**Purine-rich element binding protein G (Purg) in Rattus norvegicus**

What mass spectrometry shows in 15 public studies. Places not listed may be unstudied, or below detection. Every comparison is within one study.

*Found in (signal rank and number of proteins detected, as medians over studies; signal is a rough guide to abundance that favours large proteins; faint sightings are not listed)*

- medial prefrontal cortex	no. 1500 of 4500 (1 study)
- hippocampus	no. 2200 of 5600 (5 studies, 1400 to 2500)
- brain	no. 2300 of 5700 (2 studies, 1900 to 2600)
- frontal cortex	no. 2400 of 5800 (2 studies, 2100 to 2700)
- cortical neurons	no. 2700 of 4700 (1 study)
- INS-1E cells	no. 4400 of 10000 (1 study)
- spinal cord	no. 3900 of 7100 (1 study)
- heart	no. 4100 of 6700 (1 study)

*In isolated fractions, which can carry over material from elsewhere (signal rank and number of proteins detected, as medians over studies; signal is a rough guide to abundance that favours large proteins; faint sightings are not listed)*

- INS-1E cells, nucleus	no. 2700 of 9300 (1 study)

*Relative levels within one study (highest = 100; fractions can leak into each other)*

- fractions of INS-1E cells: nucleus 100, membranes 46, cytoplasm 46, whole 44

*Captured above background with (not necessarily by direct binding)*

- UV crosslinked vs non-crosslinked, phenylephrine-treated cells [RNA-interactome-capture pull-downs from cultured neonatal rat cardiomyocytes]: 7.4× (n=2)

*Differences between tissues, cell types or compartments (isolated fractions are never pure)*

- synaptic vesicle fraction vs synaptosome fraction [Rattus norvegicus brain]: 16× higher (n=3)
- nucleus vs total lysate [Rattus norvegicus INS-1E cells]: 2.1× higher (n=3)